Title: CALM3 Calmodulin-3, Homo sapiens [P0DP25]

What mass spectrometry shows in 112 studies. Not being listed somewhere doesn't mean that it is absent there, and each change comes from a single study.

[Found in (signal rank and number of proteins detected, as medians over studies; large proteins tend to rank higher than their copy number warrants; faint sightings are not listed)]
  synovial fibroblasts — no. 5 of 2200 (1 study)
  perirhinal cortex — no. 26 of 4900 (1 study)
  CA1 region of hippocampus — no. 35 of 5300 (1 study)
  entorhinal cortex — no. 36 of 4800 (1 study)
  neuroblastoma cells — no. 17 of 800 (1 study)
  BeWo b30 cells — no. 54 of 4000 (1 study)
  NALM-6 cells — no. 85 of 8100 (1 study)
  cortex-derived Silk-Ovarioids — no. 29 of 580 (1 study)
  left ventricle myocardium — no. 35 of 800 (1 study)
  medulla-derived Silk-Ovarioids — no. 30 of 580 (1 study)
  iPSC-derived astrocytes (Homo sapiens with JC polyomavirus) — no. 140 of 7600 (1 study)
  mammary xenograft tumor (Homo sapiens with Mus musculus) — no. 140 of 8100 (1 study)
  SeAx cells — no. 93 of 3500 (1 study)
  iPSC-derived neural cells — no. 150 of 8300 (1 study)
  hTERT RPE-1 cells — no. 140 of 7100 (1 study)
  Caco-2 cells — no. 140 of 6800 (3 studies, 6 to 820)
  lymph node perfusate — no. 72 of 1500 (1 study)
  vagina (microbial community with Homo sapiens) — no. 50 of 520 (1 study)
  thyroid — no. 110 of 1900 (1 study)
  293T cells — no. 220 of 7600 (1 study)
  Ewing sarcoma xenograft tumors (Homo sapiens with Mus musculus) — no. 210 of 5600 (1 study)
  293T cells (Homo sapiens with Severe acute respiratory syndrome coronavirus 2) — no. 240 of 7600 (1 study)
  luminal progenitor cells — no. 230 of 5800 (1 study)
  Huh7 cells (Homo sapiens with Severe acute respiratory syndrome coronavirus 2) — no. 270 of 7600 (1 study)
  nasal mucosa — no. 99 of 860 (1 study)
  LS180 cells — no. 360 of 11000 (1 study)
  pleura — no. 260 of 5500 (1 study)
  myotubes — no. 250 of 4800 (1 study)
  Caco-2 cells (Homo sapiens with Severe acute respiratory syndrome coronavirus 2) — no. 280 of 5900 (2 studies, 160 to 390)
  U1 cells (Homo sapiens with Human immunodeficiency virus 1) — no. 290 of 6400 (1 study)
  1321N1 cells — no. 380 of 11000 (1 study)
  trophoblast stem cells — no. 250 of 4400 (1 study)
  SK-MEL-28 cells — no. 400 of 11000 (1 study)
  pancreatic stellate cells — no. 250 of 4200 (1 study)
  U937 cells — no. 340 of 6800 (2 studies, 330 to 340)
  stem cell-derived cardiomyocyte aggregates — no. 260 of 4000 (1 study)
  Calu-3 cells — no. 380 of 7400 (1 study)
  DKFZ-BT66 cells — no. 340 of 5700 (1 study)
  hippocampus — no. 320 of 4700 (2 studies, 58 to 570)
  DKFZ-BT40 cells — no. 350 of 5600 (1 study)
  mitral valve — no. 260 of 3000 (1 study)
  cancer-associated fibroblasts — no. 380 of 6400 (1 study)
  N/TERT-1 keratinocytes — no. 400 of 6900 (1 study)
  ovarian clear cell carcinoma cells — no. 390 of 6100 (1 study)
  placental villi — no. 290 of 3200 (1 study)
  cancer cell lines — no. 440 of 6600 (1 study)
  SF188 cells — no. 290 of 2800 (1 study)
  iPSC-derived neuronal cells — no. 480 of 7600 (1 study)
  CHLA-266 cells — no. 290 of 2700 (1 study)
  exocrine pancreas parenchyma — no. 280 of 2500 (1 study)
  pancreatic stroma — no. 250 of 2000 (1 study)
  pancreatic duct-like organoids — no. 370 of 4200 (1 study)
  astrocytes (Homo sapiens with Severe acute respiratory syndrome coronavirus 2) — no. 440 of 5600 (1 study)
  SNU-C5 cells (Homo sapiens with Escherichia coli) — no. 560 of 9100 (1 study)
  Kasumi-1 cells — no. 380 of 4200 (1 study)
  synovial membrane — no. 500 of 7000 (1 study)
  SNU-C5 cells — no. 550 of 8000 (1 study)
  placental villi (Homo sapiens with Zika virus) — no. 380 of 3200 (1 study)
  ovarian carcinoma — no. 450 of 4400 (1 study)
  1BR3-hTERT cells — no. 580 of 7400 (1 study)
  melanoma — no. 620 of 7300 (1 study)
  cortical plate — no. 370 of 2600 (1 study)
  pericytes (Homo sapiens with Severe acute respiratory syndrome coronavirus 2) — no. 600 of 6500 (1 study)
  dermal microvascular endothelial cells — no. 640 of 6700 (2 studies, 72 to 1200)
  T-ALL cells — no. 700 of 7500 (1 study)
  astrocytes (Homo sapiens with Human immunodeficiency virus 1 with Severe acute respiratory syndrome coronavirus 2) — no. 620 of 5600 (1 study)
  Calu-3 cells (Homo sapiens with Severe acute respiratory syndrome coronavirus 2) — no. 750 of 7400 (2 studies, 250 to 1200)
  A549 cells (Homo sapiens with Human adenovirus C serotype 5) — no. 680 of 5600 (1 study)
  bone marrow mesenchymal stem cells — no. 580 of 4000 (1 study)
  tumor — no. 730 of 6200 (1 study)
  colorectal cancer organoids — no. 580 of 3700 (2 studies, 370 to 780)
  placenta barrier model — no. 810 of 7000 (1 study)
  pericytes (Homo sapiens with Human immunodeficiency virus 1 with Severe acute respiratory syndrome coronavirus 2) — no. 800 of 6500 (1 study)
  liver spheroids — no. 390 of 1500 (1 study)
  differentiated neural progenitor cells — no. 780 of 5900 (1 study)
  MCF7 and T47D cells — no. 960 of 7400 (1 study)
  astrocytes — no. 870 of 5600 (1 study)
  cortical organoids — no. 800 of 4100 (2 studies, 780 to 820)
  3D bone model — no. 810 of 3300 (1 study)
  ventricular zone — no. 720 of 2600 (1 study)
  MDA-MB-468 cells — no. 1300 of 8200 (2 studies, 480 to 2200)
  intestine — no. 770 of 2600 (1 study)
  pericytes — no. 1300 of 6500 (1 study)
  BT12 cells — no. 850 of 2400 (1 study)
  colon organoids — no. 1000 of 3300 (1 study)
  OECM-1 cells — no. 1500 of 6700 (1 study)
  cultured breast cell line — no. 1600 of 6900 (1 study)
  T47D cells — no. 1500 of 6200 (2 studies, 450 to 2600)
  urine — no. 780 of 1500 (2 studies, 140 to 1400)
  MDA-MB-231-LM2 cells — no. 1700 of 5600 (1 study)
  mesangial cells — no. 2000 of 6800 (1 study)
  SK-BR-3 cells — no. 2000 of 5600 (1 study)
  D283 Med cells — no. 2700 of 9600 (1 study)
  U-87 MG cells — no. 1500 of 2500 (1 study)
  BT-474 cells — no. 2400 of 5600 (1 study)
  bronchoalveolar lavage fluid — no. 2300 of 4600 (1 study)

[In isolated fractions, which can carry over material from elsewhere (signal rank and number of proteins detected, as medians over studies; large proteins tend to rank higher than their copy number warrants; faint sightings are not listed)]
  hippocampus, RIPA buffer extract — no. 3 of 4200 (1 study)
  hippocampus, lysis buffer extract — no. 4 of 4300 (1 study)
  colorectal cancer cell lines, culture medium — no. 44 of 4100 (1 study)
  lung cancer cell lines, culture medium — no. 56 of 4100 (1 study)
  lung, soluble fraction — no. 44 of 2300 (1 study)
  cancer-associated fibroblasts, culture medium — no. 72 of 4100 (1 study)
  retina, RIPA buffer extract — no. 77 of 4600 (1 study)
  retina, lysis buffer extract — no. 81 of 4400 (1 study)
  pancreatic cancer cell lines, culture medium — no. 85 of 4100 (1 study)
  neutrophils, cytosol — no. 61 of 1500 (1 study)
  HEK293 cells, nucleoplasm — no. 100 of 4000 (1 study)
  A549 cells, cytosol (Homo sapiens with Influenza A virus) — no. 26 of 240 (1 study)
  caudate nucleus, extracellular vesicles — no. 51 of 840 (1 study)
  white matter, extracellular vesicles — no. 110 of 3500 (1 study)
  3D bone model, culture medium — no. 93 of 2300 (1 study)
  prefrontal cortex, extracellular vesicles — no. 57 of 820 (1 study)
  Ewing sarcoma xenograft tumors, plasma membrane (Homo sapiens with Mus musculus) — no. 97 of 1800 (1 study)
  bone marrow mesenchymal stromal cells, culture medium — no. 110 of 1900 (1 study)
  MRC-5 cells, extracellular vesicles — no. 84 of 830 (1 study)
  hippocampus, extracellular vesicles — no. 86 of 870 (1 study)
  dental pulp stem cells, culture medium — no. 140 of 2300 (1 study)
  glioma cells, extracellular vesicles — no. 98 of 980 (1 study)
  stem cells from human exfoliated deciduous teeth, culture medium — no. 150 of 2100 (1 study)
  lung, extracellular vesicles — no. 150 of 1800 (1 study)
  HEK293 cells, culture medium — no. 180 of 2500 (1 study)
  A549 cells, cytosol — no. 58 of 210 (1 study)
  JEG-3 cells, extracellular vesicles (Homo sapiens with Zika virus) — no. 180 of 1600 (1 study)
  HCC4006 cells, culture medium — no. 140 of 850 (1 study)
  JEG-3 cells, extracellular vesicles — no. 250 of 1600 (1 study)
  lung, insoluble fraction — no. 250 of 1400 (1 study)
  HEK293 cells, chromatin — no. 500 of 4500 (1 study)
  Expi293F cells, extracellular vesicles — no. 580 of 2900 (1 study)
  PC-3 cells, membranes — no. 770 of 4600 (1 study)
  HAP1 cells, nucleus — no. 620 of 2400 (1 study)
  MDA-MB-231 cells, culture medium — no. 730 of 3000 (1 study)

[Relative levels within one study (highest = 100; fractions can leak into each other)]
  hCMEC/D3 cells plasma membrane 100, HBMEC/ciB cells plasma membrane 85, HBMEC/ciB cells crude membranes 50, hCMEC/D3 cells crude membranes 49

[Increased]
  SARS-CoV-2 infection vs mock [primary human brain astrocytes cultured from healthy cortical tissue]: 1.9× (n=3)
  SARS-CoV-2 infection (24 h) vs mock [human Calu-3 cells]: 1.5× (n=3)
  neoplastic parenchyma vs histologically healthy acinar parenchyma [microdissected parenchymal regions of pancreas from pancreatic ductal adenocarcinoma patients]: 1.6× (n=9)
  day 1 vs day 0 of neuronal differentiation [H9 human embryonic stem cells differentiating into induced neurons by NGN2 induction]: 1.8× (n=2)
  day 2 vs day 0 of neuronal differentiation [H9 human embryonic stem cells differentiating into induced neurons by NGN2 induction]: 1.5× (n=2)
  day 4 vs day 0 of neuronal differentiation [H9 human embryonic stem cells differentiating into induced neurons by NGN2 induction]: 1.7× (n=2)
  day 8 vs day 0 of neuronal differentiation [H9 human embryonic stem cells differentiating into induced neurons by NGN2 induction]: 6.7× (n=2); this study has 2 more such comparisons
  palbociclib (7 days) vs DMSO [serum-free culture medium of human MDA-MB-231 breast cancer cells]: 1.4× (n=3)
  IGF1 supplementation vs none, day 8 of differentiation [primary human myotubes differentiated in culture from skeletal muscle myoblasts in serum-free medium]: 1.8× (n=4)
  3D neurosphere culture vs 2D monolayer culture [iPSC-derived neural stem cells from human donors]: 1.4× (n=5)
  day 8 vs day 0 of neuronal induction, 2D culture [human ReNcell neural stem cells differentiated into neurons]: 1.4× (n=2)

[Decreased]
  6 Gy irradiation (48 h) vs untreated, in PBRM1 knockout cells [human 1BR3-hTERT immortalized fibroblasts]: 1.5× (n=2)
  actinomycin D + nutlin-3a vs untreated [human A549 lung carcinoma cells (lysate)]: 2.5× (n=3)
  doxycycline-induced CDS2 knockout vs DMSO vehicle [human OMM2.5 uveal melanoma cells expressing Cas9 with a doxycycline-inducible CDS2 sgRNA]: 1.6× (n=3)
  7 days after wounding vs 1 day after wounding [full-thickness skin biopsies from leg wounds of healthy older adults]: 1.5× (n=14)
  SW620 vs SW480 cells [human SW620 colorectal adenocarcinoma cells vs human SW480 colorectal adenocarcinoma cells]: 1.3× (n=3)
  two years after bariatric surgery vs before surgery [urine of adults with obesity]: 4.3× (n=16)

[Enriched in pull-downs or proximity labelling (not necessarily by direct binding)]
  positive JQ1 probe vs negative JQ1 probe, both with activator [JQ1 probe pull-downs from human cells]: 3× (n=4)
  MCU-Flag pull-down vs control pull-down [anti-FLAG pull-downs from human HEK293T cells]: quantified only in MCU-Flag (n=2)

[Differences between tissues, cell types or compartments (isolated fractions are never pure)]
  cortical plate vs ventricular zone [microdissected layers of human developing neocortex]: 2.1× higher (n=4, technical repeats)
  plasma membrane vs crude membrane in HBMEC/ciB cells [Homo sapiens HBMEC/ciB cells]: 1.6× higher (n=3)
  plasma membrane vs crude membrane in hCMEC/D3 cells [Homo sapiens hCMEC/D3 cells]: 1.9× higher (n=3)

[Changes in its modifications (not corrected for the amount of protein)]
  K22 acetylation (P0DP25): HDAC3 knockout with catalytically inactive HDAC3 vs wild type [human HAP1 cells]: 1.4× lower (n=3)
  S82 phosphorylation (P0DP25): copanlisib (24 h) vs vehicle control (24 h) [human pancreatic ductal adenocarcinoma cells]: 2× higher (n=3)
  S82 phosphorylation (P0DP25): copanlisib plus subasumstat (24 h) vs vehicle control (24 h) [human pancreatic ductal adenocarcinoma cells]: 2.1× higher (n=3)
  Y100 phosphorylation (P0DP25): 30 min anti-IgM stimulation vs unstimulated, both with DMSO solvent [human BL-2 Burkitt lymphoma cells]: 2.5× higher (n=2)
  Y100 tyrosine phosphorylation (P0DP25): CSK inhibitor (15 min) vs DMSO [human DOHH2 B-cell lymphoma cells]: 1.5× higher (n=3)
  Y100 phosphorylation (P0DP25): SCF (8 min) vs untreated [human skin-derived mast cells cultured from skin]: 5.1× higher (n=3)
  Y100 phosphorylation (P0DP25): SCF (30 min) vs untreated [human skin-derived mast cells cultured from skin]: 5.9× higher (n=3)
  Y100 phosphorylation (P0DP25): SCF (8 min) vs untreated [human skin-derived mast cells cultured from foreskin tissue]: 5.1× higher (n=3)
  Y100 phosphorylation (P0DP25): SCF (30 min) vs untreated [human skin-derived mast cells cultured from foreskin tissue]: 5.9× higher (n=3)
  Y100 phosphotyrosine (P0DP25): BTK L528W vs wild-type BTK, both DMSO-treated [human TMD8 lymphoma cells expressing BTK]: 1.9× lower (n=2)
  Y100 phosphotyrosine (P0DP25): pirtobrutinib vs DMSO in wild-type BTK cells [human TMD8 lymphoma cells expressing BTK]: 1.9× lower (n=2)
  Y100 phosphotyrosine (P0DP25): pirtobrutinib vs DMSO in BTK L528W cells [human TMD8 lymphoma cells expressing BTK]: 2× lower (n=3)
  Y100 phosphotyrosine (P0DP25): ETC-159 (56 h) vs vehicle [orthotopic xenograft tumours of human HPAF-II pancreatic cancer cells in NSG mice]: 2.4× higher (n=5)